## Putative elongation factor 2 (C4B63_19g140) in Trypanosoma cruzi

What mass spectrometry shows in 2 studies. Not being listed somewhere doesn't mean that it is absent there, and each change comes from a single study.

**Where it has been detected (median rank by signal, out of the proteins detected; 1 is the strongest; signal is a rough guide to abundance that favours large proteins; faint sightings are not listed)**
• cultured cells — #920 of 3200 (1 study)
• cultured cells (Trypanosoma cruzi with Rattus norvegicus) — #2000 of 3100 (1 study)

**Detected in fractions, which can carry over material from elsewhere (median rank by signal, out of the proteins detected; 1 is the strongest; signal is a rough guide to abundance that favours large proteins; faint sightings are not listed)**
• cultured cells, soluble fraction — #290 of 2000 (1 study)

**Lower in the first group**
• metacyclic trypomastigotes vs epimastigotes — Trypanosoma cruzi Sylvio X10 metacyclic trypomastigotes purified from culture vs Trypanosoma cruzi Sylvio X10 epimastigotes from axenic culture — 1.8-fold (n=4)
• amastigotes vs epimastigotes — Trypanosoma cruzi Sylvio X10 amastigotes purified from infected H9-C2 cardiomyocyte cultures vs Trypanosoma cruzi Sylvio X10 epimastigotes from axenic culture — 4.2-fold (n=4)
• cell-derived trypomastigotes vs epimastigotes — Trypanosoma cruzi Sylvio X10 cell culture-derived trypomastigotes from infected H9-C2 cardiomyocyte cultures vs Trypanosoma cruzi Sylvio X10 epimastigotes from axenic culture — 3.4-fold (n=4)